## GSTO1 Glutathione S-transferase omega 1 in Canis lupus

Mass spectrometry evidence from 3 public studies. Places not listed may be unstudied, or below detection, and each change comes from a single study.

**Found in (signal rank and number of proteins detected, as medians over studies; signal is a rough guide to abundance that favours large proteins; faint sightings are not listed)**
- endothelial colony-forming cells	rank 970 of 7200 (1 study)
- mammary tumor	rank 890 of 2000 (1 study)

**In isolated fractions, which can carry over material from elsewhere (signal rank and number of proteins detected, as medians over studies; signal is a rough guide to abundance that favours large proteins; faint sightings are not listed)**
- jejunum, mucus	rank 170 of 3500 (1 study)
- proximal colon, mucus	rank 160 of 3200 (1 study)
- distal colon, mucus	rank 190 of 3600 (1 study)
- ileum, mucus	rank 180 of 3100 (1 study)
- duodenum, mucus	rank 200 of 3300 (1 study)
- cecum, mucus	rank 220 of 2700 (1 study)